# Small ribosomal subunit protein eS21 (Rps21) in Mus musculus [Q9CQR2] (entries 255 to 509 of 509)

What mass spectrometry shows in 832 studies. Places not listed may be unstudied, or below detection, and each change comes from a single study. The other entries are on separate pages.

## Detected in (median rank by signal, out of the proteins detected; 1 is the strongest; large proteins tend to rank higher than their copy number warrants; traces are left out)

TtT/GF cells	no. 760 of 2000 (1 study)
naive CD4+ T cells	no. 1100 of 3800 (3 studies, 760 to 1700)
cerebral cortex	no. 1200 of 4500 (13 studies, middle half 970 to 1600)
LLC cells	no. 1300 of 5500 (1 study)
reprogrammed hepatocytes	no. 1100 of 3800 (1 study)
circle of Willis	no. 1100 of 4000 (1 study)
gastrocnemius muscle	no. 980 of 3100 (6 studies, 370 to 1700)
colon epithelial cells	no. 1200 of 4700 (5 studies, 540 to 3800)
quadriceps muscle	no. 1000 of 3100 (3 studies, 990 to 1300)
primary neurons	no. 1800 of 9200 (1 study)
cecum	no. 1200 of 4200 (1 study)
motor cortex	no. 840 of 2100 (1 study)
splenic CD4+ T cells	no. 760 of 1700 (1 study)
forepaw	no. 1100 of 3500 (1 study)
tendon	no. 1100 of 3600 (1 study)
glomeruli	no. 1900 of 9700 (1 study)
8-cell embryo	no. 930 of 2400 (3 studies, 900 to 2000)
cornea (Mus musculus with Homo sapiens)	no. 550 of 830 (1 study)
tibialis anterior muscle	no. 850 of 2000 (3 studies, 290 to 890)
astrocytes	no. 1600 of 6800 (2 studies, 1200 to 2000)
Hoxb8-derived neutrophils	no. 1200 of 3900 (1 study)
oocytes	no. 1000 of 2800 (6 studies, 420 to 1700)
inhibitory forebrain neurons	no. 1200 of 3800 (1 study)
retina	no. 1100 of 3100 (13 studies, middle half 400 to 1200)
reticulocytes	no. 890 of 2000 (1 study)
B16 cells	no. 1500 of 5600 (1 study)
lung fibroblasts	no. 1700 of 7100 (1 study)
hippocampal neurons	no. 1700 of 7300 (2 studies, 990 to 2400)
late 1-cell embryo	no. 1500 of 5200 (2 studies, 830 to 2100)
brain	no. 1500 of 5200 (40 studies, middle half 870 to 1900)
pancreatic ductal adenocarcinoma xenograft (Homo sapiens with Mus musculus)	no. 1100 of 2800 (1 study)
heart infarct border zone	no. 1100 of 2900 (1 study)
distal colon	no. 1600 of 6000 (1 study)
cortical astrocytes	no. 1700 of 6500 (1 study)
1-cell embryo	no. 930 of 2000 (2 studies, 920 to 940)
hippocampus	no. 1400 of 4300 (40 studies, middle half 1000 to 1900)
blood basophils	no. 1300 of 3700 (1 study)
forebrain excitatory neurons	no. 1400 of 4700 (1 study)
proximal colon	no. 1600 of 5900 (1 study)
blood plasma	no. 870 of 1700 (2 studies, 560 to 1200)
cultured hippocampal neurons	no. 1400 of 4400 (1 study)
alveolar type 2 cells	no. 1300 of 3700 (1 study)
diaphragm	no. 1700 of 6100 (1 study)
cecal contents (microbial community with Mus musculus)	no. 920 of 1800 (1 study)
kidney tubules	no. 1700 of 6100 (2 studies, 1600 to 1700)
synovial fluid cells	no. 1200 of 3100 (1 study)
cortex	no. 1300 of 3400 (2 studies, 1200 to 1400)
T-cell blasts	no. 1400 of 4100 (1 study)
glomerular endothelial cells	no. 1500 of 4000 (1 study)
mixed forebrain culture	no. 1400 of 3300 (1 study)
cortico-hippocampal neurons	no. 1600 of 3800 (1 study)
hippocampal slice culture	no. 1100 of 1800 (1 study)
late 2-cell embryo	no. 1800 of 5200 (2 studies, 1200 to 2500)
skeletal muscle fibers	no. 1000 of 1600 (2 studies, 850 to 1200)
aortic root	no. 1300 of 2400 (1 study)
RAW264.7 cells (Mus musculus with Streptococcus suis)	no. 1400 of 2800 (1 study)
lung neutrophils	no. 1700 of 4200 (1 study)
cerebrospinal fluid	no. 1300 of 2500 (2 studies, 1100 to 1600)
thalamus	no. 2500 of 8800 (1 study)
2-cell embryo	no. 1300 of 2200 (1 study)
cardiomyocytes	no. 2100 of 5800 (2 studies, 1800 to 2300)
corpus callosum	no. 1900 of 5100 (2 studies, 1200 to 2700)
rectus femoris muscle	no. 1400 of 2700 (1 study)
spinal cord stem cell cultures	no. 2000 of 4900 (1 study)
forebrain	no. 2000 of 4700 (2 studies, 1000 to 2900)
colon (Mus musculus with Citrobacter rodentium)	no. 2000 of 4700 (1 study)
liver sinusoidal endothelial cells	no. 2400 of 6500 (1 study)
lens fiber cells	no. 1500 of 2300 (1 study)
Th17 cells	no. 2100 of 4600 (2 studies, 180 to 4000)
nucleus accumbens	no. 1900 of 3600 (2 studies, 1200 to 2500)
mesangial cells	no. 1900 of 3500 (1 study)
KPK cells	no. 1900 of 3700 (1 study)
ventral tegmental area	no. 2000 of 3200 (1 study)
KP-1 cells	no. 2100 of 3600 (1 study)
peripheral nerve	no. 2000 of 2900 (1 study)
prefrontal cortex	no. 2900 of 5600 (4 studies, 1800 to 4300)
embryo head	no. 3500 of 7400 (1 study)
colon epithelium (Mus musculus with Citrobacter rodentium)	no. 3600 of 6300 (1 study)
B16-F10 cells	no. 4600 of 7400 (1 study)
hippocampal graft (Homo sapiens with Mus musculus)	no. 5100 of 7600 (1 study)

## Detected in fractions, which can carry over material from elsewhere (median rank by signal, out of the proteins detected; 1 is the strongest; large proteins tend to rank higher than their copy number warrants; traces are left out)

pancreas, peptide fraction (molecular weight cut-off filtrate)	no. 26 of 510 (1 study)
stem cells, chromatin	no. 78 of 4300 (1 study)
iKras PDAC cells, OOPS organic phase	no. 65 of 2600 (1 study)
hepatic stellate cells, cytosol	no. 82 of 3100 (1 study)
neocortex, polysomes	no. 68 of 2000 (1 study)
cancer-associated fibroblasts, culture medium	no. 91 of 3400 (1 study)
brain, peptide fraction (molecular weight cut-off filtrate)	no. 43 of 630 (1 study)
brain microvessels, microvascular fragments	no. 170 of 9100 (1 study)
small intestinal epithelial cells, cytosol	no. 130 of 4900 (1 study)
MIN6 cells, culture medium	no. 61 of 1100 (1 study)
bone marrow, cytoplasm	no. 160 of 7300 (1 study)
Engelbreth-Holm-Swarm sarcoma, extracellular matrix	no. 77 of 1600 (1 study)
kidney, nuclear extract	no. 160 of 7200 (1 study)
neocortex, 80S ribosomes	no. 100 of 2200 (1 study)
mesothelial cells, cytosol	no. 140 of 4200 (1 study)
liver, nuclear extract	no. 190 of 6500 (1 study)
frontal cortex, synaptosomes	no. 140 of 3000 (1 study)
MC38 cells, culture medium	no. 130 of 1800 (1 study)
RAW264.7 cells, extracellular vesicles	no. 100 of 930 (1 study)
forebrain, ribosome-enriched fraction	no. 73 of 400 (1 study)
macrophages, ribosomes	no. 150 of 1400 (1 study)
mesothelial cells, membranes	no. 320 of 6000 (1 study)
bone marrow-derived dendritic cells, phagosomes	no. 210 of 2300 (1 study)
embryonic stem cells, ribosome-associated proteins	no. 120 of 730 (1 study)
lung, nuclear extract	no. 400 of 7400 (1 study)
GT1-7 cells, mitochondria	no. 280 of 3400 (1 study)
J774 macrophages, light membranes	no. 270 of 3100 (1 study)
GT1-7 cells, light organelle pellet	no. 290 of 3500 (1 study)
embryonic tissues, ribosomes	no. 120 of 570 (1 study)
testis, 80S ribosomes	no. 190 of 1400 (1 study)
embryonic stem cells, nucleus	no. 340 of 4200 (3 studies, 310 to 600)
inferior colliculus, synaptosome-enriched P2 fraction	no. 370 of 4700 (1 study)
bone marrow neutrophils, neutrophil extracellular traps	no. 370 of 4600 (1 study)
cortical neurons, membranes	no. 240 of 1900 (1 study)
cortical neuron soma, soma	no. 420 of 5800 (1 study)
liver, cytoplasm	no. 480 of 6600 (1 study)
bone marrow, membranes	no. 540 of 8500 (1 study)
cytotoxic T cells, culture medium	no. 190 of 1000 (1 study)
Neuro-2a cells, soluble fraction	no. 210 of 1300 (1 study)
small intestinal epithelial cells, membranes	no. 490 of 6400 (1 study)
embryonic stem cells, ribosome pellet	no. 170 of 730 (1 study)
skeletal muscle, soluble fraction	no. 350 of 3100 (1 study)
embryonic stem cells, acid-extracted histones	no. 220 of 1200 (1 study)
embryonic stem cells, cytosol	no. 370 of 3300 (1 study)
E0771 LM2 cells, plasma membrane	no. 400 of 3300 (1 study)
liver, mitochondria	no. 330 of 2200 (3 studies, 120 to 440)
C2C12 cells, cytoplasm	no. 600 of 6900 (1 study)
cortical cultures, culture medium (Mus musculus with Human alphaherpesvirus 1)	no. 380 of 2600 (1 study)
cortical cultures, culture medium	no. 410 of 2500 (1 study)
pancreas, soluble fraction	no. 530 of 4000 (1 study)
astrocytes, culture medium	no. 510 of 3400 (1 study)
liver, membranes	no. 550 of 3500 (1 study)
hepatic stellate cells, membranes	no. 590 of 3900 (1 study)
bone marrow neutrophils, neutrophil extracellular traps (Mus musculus with SFTS virus)	no. 620 of 4200 (1 study)
brain endothelial cells, culture medium	no. 430 of 2000 (1 study)
primary hepatocytes, culture medium	no. 520 of 2900 (1 study)
brain, nucleus	no. 600 of 3100 (1 study)
brain, pericentric heterochromatin	no. 580 of 2800 (1 study)
brown adipocytes, mitochondria	no. 630 of 3200 (1 study)
MC3T3-E1 cells, matrix vesicles	no. 450 of 1600 (1 study)
fibroblasts, culture medium	no. 490 of 1900 (2 studies, 410 to 580)
SCLC cells, extracellular vesicles	no. 540 of 2300 (1 study)
primary hepatocytes, insoluble fraction	no. 560 of 2200 (1 study)
gonadal white adipocytes, culture medium	no. 1000 of 6900 (1 study)
pachytene/diplotene/diakinesis spermatocytes, chromatin	no. 580 of 2000 (1 study)
liver, nucleus	no. 700 of 2800 (1 study)
brown adipose tissue, mitochondria	no. 930 of 4300 (1 study)
cerebral cortex, cytosol	no. 1300 of 8200 (1 study)
9091 pancreatic cancer cells, culture medium	no. 760 of 2700 (1 study)
embryonic stem cells, chromatin	no. 790 of 2900 (1 study)
retina photoreceptor segments, photoreceptor segments	no. 860 of 3000 (1 study)
retina, membranes	no. 1000 of 4200 (1 study)
striatum, synaptosomes	no. 1600 of 7800 (1 study)
heart left ventricle, soluble fraction	no. 1400 of 5500 (1 study)
hippocampus, cytosol	no. 1700 of 7800 (1 study)
pluripotent stem cells, chromatin	no. 1500 of 5600 (1 study)
hippocampus, synaptosomes	no. 2000 of 6600 (2 studies, 1500 to 2400)

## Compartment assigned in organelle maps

ribosome	kidney, liver, tibialis anterior muscle

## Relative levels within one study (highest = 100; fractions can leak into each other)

blastocyst 100, morula 50, 8-cell embryo 25, germinal vesicle oocytes 17, down to metaphase II oocytes 8
thymus 100, spleen 73, lung 20, kidney 14
blastocyst 100, morula 72, 8-cell embryo 46, MII oocytes 45, down to late 2-cell embryo 30
skeletal muscle 100, muscle-tendon junction 64, tendon 37
liver 100, kidney 55, brain 41
liver 100, small intestine 68, kidney 66, stomach 58, down to brain 21
dorsal root ganglion 100, paw skin 97, dorsal spinal cord 41, sciatic nerve 35
fractions of neural stem cells: cytosol 100, whole 29, nucleus 16
fractions of 4T1 cells: 2800 g pellet 100, large extracellular vesicles 58, small extracellular vesicles 26, blebbisomes 17, down to motile vesicles 7

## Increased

8-cell embryo vs 4-cell embryo, in mouse oocytes and preimplantation embryos: 1.5-fold (n=3)
LPS + IL-4 stimulation vs naive, in primary B cells from mouse lymph nodes, activated in culture: 1.9-fold (n=3)
activated vs naive, in primary B cells from mouse lymph nodes: 3.1-fold (n=3)
LPS and IL-4 (24 h) vs naive, in CD19+ B cells sorted from lymph nodes of adult C57BL/6 mice: 2.1-fold (n=3)
anti-IgM (40 h) vs naive, in B cells purified from lymph nodes of adult C57BL/6 mice: 1.7-fold (n=3)
anti-IgM + anti-CD40 (40 h) vs naive, in B cells purified from lymph nodes of adult C57BL/6 mice: 1.8-fold (n=3)
anti-IgM + anti-CD40 + IL-4 (40 h) vs naive, in B cells purified from lymph nodes of adult C57BL/6 mice: 1.7-fold (n=3)
Compound 27 Elovl1 inhibitor (7 days) vs vehicle, in membrane fraction of bone marrow cells from INR leukemic mice co-cultured with bone marrow endothelial cells: 2.4-fold (n=3)
PGN4.9 nanoadjuvant vs no nanoadjuvant, in IL-4-polarised macrophages, in bone marrow-derived macrophages from C57BL/6 mice differentiated in culture with M-CSF: 1.9-fold (n=3)
CD3/CD28 stimulation for 48 h vs not stimulated, Foxk1 knockout, in CD8+ T cells from wild-type mice: 1.7-fold (n=4)
RAPIDASH eluate vs sucrose cushion pellet, in ribosome-associated proteins enriched by RAPIDASH from mouse E14 embryonic stem cells vs ribosome-containing sucrose cushion pellet from mouse E14 embryonic stem cells: 1.7-fold (n=3)
8 weeks high-fat diet vs 8 weeks regular chow, in epididymal visceral white adipose tissue of mice: 3.8-fold (n=5)
4 weeks high-fat diet then 4 weeks chow vs 8 weeks regular chow, in epididymal visceral white adipose tissue of mice: 4.2-fold (n=5)
96 h vs 0 h, in mouse embryonic stem cell-derived gastruloids: 1.7-fold (n=3)
72 h vs 0 h, in mouse embryonic stem cell-derived gastruloids: 1.9-fold (n=3)
heterozygous Chchd10 mutant knock-in vs wild type, in heart tissue of mice: 1.5-fold (n=4)
LPS (6 h) vs untreated, in MARCKS knockout cells, in immortalized mouse macrophages with CRISPR MARCKS knockout: 1.6-fold (n=3)
wild-type Citrobacter rodentium infection vs uninfected, in intestinal epithelial cells isolated from the colon of mice: 1.5-fold (n=2)
SEKI melanoma xenograft cachexia vs tumour-free controls, females, in liver of BALB/c nude mice: 1.4-fold (n=2)
HCC recurrence vs no recurrence, in distant normal liver tissue of mice with hepatocellular carcinoma: 2-fold (n=7)
bleomycin vs saline, in Vcan heterozygous mice, in lung tissue of mice: 2.5-fold (n=3)
IL-4 and IL-33 vs untreated, in cultured primary mouse mast cells: 1.7-fold (n=4)
morula vs 8-cell embryo, in mouse oocytes and preimplantation embryos: 1.5-fold (n=3)
24 h activation with anti-CD3/CD28 vs resting, young mice, in naive CD4+ T cells purified from spleens of mice: 2.2-fold (n=3)
valinomycin vs vehicle, in mouse NIH-3T3 fibroblasts: 1.6-fold (n=3)
BB94 vs DMSO, in conditioned medium of cultured pancreatic cancer cells derived from KPCP mouse tumors: 1.8-fold (n=3)
zygotene vs leptotene spermatocytes, in sorted male germ cells from mouse testis: 1.8-fold (n=3)
smooth muscle-specific LRP1 knockout vs wild type, in superior mesenteric artery of 14-week-old mice: 3.1-fold (n=4)

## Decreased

Myc knockout vs control, in splenic follicular B cells from mice, sorted and activated in culture with anti-IgM and IL-4 for 24 h: 2.5-fold (n=3)
TLR9 ligand added vs none, in wild-type B cells stimulated with anti-IgM and anti-CD40, in splenic CD23+ B cells from mice, purified and stimulated in vitro: 1.4-fold (n=4)
quizartinib (24 h) vs untreated, in mouse Ba/F3 cells expressing FLT3-ITD with the insertion in the juxtamembrane domain: 1.7-fold (n=4)
4 weeks vs 1 week of age, in brain of C57BL/6J mice: 1.8-fold (n=9)
Acly shRNA knockdown vs control, in mouse C3H10T1/2 cells: 1.6-fold (n=3)
CRM12 C. rodentium-attached cells (6 dpi) vs uninfected, in EpCAM+ colonic epithelial cells sorted from distal colon of C57BL/6 mice: 1.5-fold (n=3)
Beng50 vs untreated, wild-type cells, in cultured mouse cells with wild-type ZNG1: 1.8-fold (n=4)
ZNG1 mutant vs wild type, both with Beng50, in cultured mouse cells with mutant ZNG1 vs cultured mouse cells with wild-type ZNG1: 2.2-fold (n=4)
CYLD-deficient vs wild-type, day 3 of reprogramming, in mouse embryonic fibroblasts and early iPSC colonies during reprogramming with Yamanaka factors: 1.6-fold (n=3)
CYLD-deficient vs wild-type, day 4 of reprogramming, in mouse embryonic fibroblasts and early iPSC colonies during reprogramming with Yamanaka factors: 1.9-fold (n=3)
hypoxia (10% O2) 48 h vs normoxia, in mouse HL-1 cardiomyocyte cells: 1.8-fold (n=3)
day 4 neutrophils vs day 0 progenitors, control cells, in neutrophils differentiated from mouse Hoxb8 cells for 4 days vs mouse Hoxb8 cell-derived progenitors, before differentiation: 3.5-fold (n=3)
postnatal day 30 vs postnatal day 1, wild type, in whole lenses of postnatal day 30 C57BL/6J mice vs whole lenses of postnatal day 1 C57BL/6J mice: 2-fold (n=3)
day 21 vs day 7 of osteogenic differentiation, in matrix vesicles isolated from extracellular matrix of MC3T3-E1 mouse osteoblast cultures: 1.6-fold (n=3)
osmotic stress (sucrose 450 mosm/L, 24 h) vs control medium, both mock transfected, in mouse embryonic fibroblast (MEF) cells: 1.6-fold (n=5)
osmotic stress (sucrose 450 mosm/L, 24 h) vs control medium, both Bpgm knockdown, in mouse embryonic fibroblast (MEF) cells: 1.9-fold (n=5)
tirapazamine-resistant subline (kept in 5 µM tirapazamine) vs parental line, in mouse MH22a hepatoma cells: 1.4-fold (n=3)
Psmb7 knockout vs ROSA control knockout, untreated, in RAW264.7-Dox-Cas9 mouse macrophage cells with Cas9 induced by doxycycline: 1.5-fold (n=3)
p300/CBP double knockout (day 5) vs wild type, in tibialis anterior skeletal muscle of adult mice: 1.3-fold (n=3)

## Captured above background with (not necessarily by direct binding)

anti-GR pull-down vs IgG pull-down, in wild-type cells, in anti-GR ChIP pull-downs from mouse embryonic fibroblasts: quantified only in wild-type GR (n=3)
microcystin-LR beads vs empty beads, double knockout cells, in microcystin-LR bead pull-downs from mouse embryonic fibroblasts: 2.4-fold (n=3)
Smarca5-FLAG pull-down vs untagged wild-type control pull-down, in anti-FLAG pull-downs from nuclear lysates of mouse embryonic stem cells: quantified only in Smarca5-FLAG (n=3)
GTF3C1 pull-down vs control pull-down, in anti-FLAG pull-downs from mouse embryonic stem cells: quantified only in GTF3C1 bait (n=3)
HA ribosome pull-down vs control without HA, sham surgery, in TRAP eluates from hearts of RiboTag mice: 41-fold (n=4)
HA ribosome pull-down vs control without HA, after transverse aortic constriction, in TRAP eluates from hearts of RiboTag mice: 76-fold (n=4)
cilia-targeted BioID2 vs BioID2 alone, both wild type, in streptavidin pull-downs from biotin-labelled mouse IMCD3 cells: 2.1-fold (n=6, technical repeats)
GST-Zfp697 pull-down vs GST alone, in GST pull-downs from nuclear extracts of livers of adult male C57BL/6N mice: 2.3-fold (n=3)
APEX2-CCNF biotinylation with biotin-phenol vs without biotin-phenol, in streptavidin pull-downs from mouse N2a cells stably expressing myc-APEX2-CCNF: quantified only in with biotin-phenol (n=3)
RNA:ISD hybrid vs single-stranded ISD DNA, in nucleic acid affinity pull-downs from lysates of mouse RAW 264.7 macrophages: 2.6-fold (n=4)
5' triphosphate ssRNA vs 5' hydroxyl ssRNA, in nucleic acid affinity pull-downs from lysates of mouse RAW 264.7 macrophages: 2-fold (n=4)
5' cap0 dsRNA vs 5' hydroxyl dsRNA, in nucleic acid affinity pull-downs from lysates of mouse RAW 264.7 macrophages: 3-fold (n=4)
Hic-5-BirA* pull-down vs BirA* empty vector pull-down, in streptavidin pull-downs of nuclear fractions from mouse squamous cell carcinoma cells expressing FAK: 2.5-fold (n=3)

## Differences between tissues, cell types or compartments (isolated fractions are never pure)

MoVes vs small EVs, in extracellular vesicles from mouse 4T1 breast cancer cells: 3.5-fold lower (n=3)
MoVes vs large EVs, in extracellular vesicles from mouse 4T1 breast cancer cells: 9.8-fold lower (n=3)
MDVs vs parental mitochondria, PINK1 wild-type, in Mus musculus brain: 4.6-fold higher (n=3)
MDVs vs parental mitochondria, PINK1 knockout, in Mus musculus brain: 3.8-fold higher (n=3)
brain capillary fraction vs whole brain lysate, in Mus musculus: 1.8-fold higher (n=4)
GFP-positive interneurons vs GFP-negative cells, both sham, in Mus musculus: 3.6-fold lower (n=6)
dorsal spinal cord vs dorsal root ganglia, in Mus musculus: 2.4-fold lower (n=6)
RFP-positive vs reporter-negative cells, in FACS-sorted cells from mouse embryonic stem cell-derived gastruloids: 1.9-fold lower (n=3)
kidney vs brain, in Mus musculus: 1.3-fold higher (n=2)
kidney vs liver, ZT7, in Mus musculus nuclear extract: 1.6-fold lower (n=3)
kidney vs liver, ZT10, in Mus musculus nuclear extract: 2.9-fold lower (n=3)
Lgr5-high cells vs Lgr5-low cells, in Mus musculus: 1.7-fold higher (n=12)
liver vs brain, in Mus musculus: 1.6-fold higher (n=2)
liver vs brain, in Mus musculus: 2.4-fold higher (n=2)
lung vs liver, in Mus musculus membranes: 4.1-fold lower (n=3)
lung vs liver, ZT7, in Mus musculus nuclear extract: 3.2-fold lower (n=3)
nucleus vs whole cell input, in mouse neural stem cells: 1.8-fold lower (n=4)
nucleus vs cytosol, in mouse neural stem cells: 6.4-fold lower (n=4)
pDC vs cDC1, in Mus musculus: 2.3-fold lower (n=4)
pDC vs cDC2, in Mus musculus: 4.2-fold higher (n=4)
podocytes vs endothelial cells, in Mus musculus: 1.6-fold lower (n=5)
outer nuclear layer vs photoreceptor segments, in control mice, in Mus musculus: 2.6-fold lower (n=6)
TIS vs parental cell lysate, in Mus musculus T-cell blasts: quantified only in CD4 T cells (n=3)
TIS vs parental cell lysate, in Mus musculus T-cell blasts: quantified only in CD8 T cells (n=3)
tendon vs central muscle, in soleus muscle of mice, dissected into parts: 2.6-fold lower (n=4)

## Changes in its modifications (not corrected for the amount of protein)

C56 S-nitrosylation (Q9CQR2): Adh5 knockout vs wild type, both PBS-treated, in lung of adult C57BL/6J mice: 1.3-fold lower (n=3)
S65 phosphorylation (Q9CQR2): HBSS starvation (1 h) vs fed DMEM, in ULK1-re-expressing cells, in ULK1/ULK2 double knockout mouse embryonic fibroblasts: 4.4-fold lower (n=5)
Y53 phosphotyrosine (Q9CQR2): Fgfr2 lacking exon 18 vs full-length Fgfr2, in mouse NMuMG mammary epithelial cells stably expressing the indicated construct: 2-fold lower (n=3)